Bacillus subtilis metQ (Methionine-binding lipoprotein MetQ)

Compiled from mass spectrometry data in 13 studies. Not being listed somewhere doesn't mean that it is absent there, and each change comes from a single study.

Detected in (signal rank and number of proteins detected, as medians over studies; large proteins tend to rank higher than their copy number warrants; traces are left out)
• pellicle biofilm: #130 of 2500 (1 study)
• spores: #190 of 1500 (2 studies, 160 to 210)
• cultured cells: #220 of 1700 (8 studies, middle half 160 to 310)
• spores and germinating cells: #520 of 1500 (1 study)

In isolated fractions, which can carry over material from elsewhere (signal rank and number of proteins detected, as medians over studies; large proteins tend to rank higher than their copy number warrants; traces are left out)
• cultured cells, cytosol: #94 of 1100 (1 study)
• cultured cells, soluble fraction: #430 of 1700 (1 study)

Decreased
• 3% ethanol (60 min) vs untreated, in Bacillus subtilis PY79 wild-type cells: 2× (n=3)
• 3% ethanol (60 min) vs untreated, in stressosome deletion strain, in Bacillus subtilis PY79 cells with clean deletion of rsbRA-rsbS and all other stressosome components: 2.2× (n=3)
• 3% ethanol (60 min) vs untreated, in rsbRA/rsbS stop-codon strain, in Bacillus subtilis PY79 cells with stop codons in rsbRA and rsbS and deletion of other stressosome components: 2× (n=3)
• ymcA deletion vs wild type, late exponential phase, in Bacillus subtilis 168 cells grown in LB: 2.8× (n=4)
• ymcA deletion vs (p)ppGpp0 parent, late exponential phase, in Bacillus subtilis 168 cells grown in LB: 2.2× (n=4)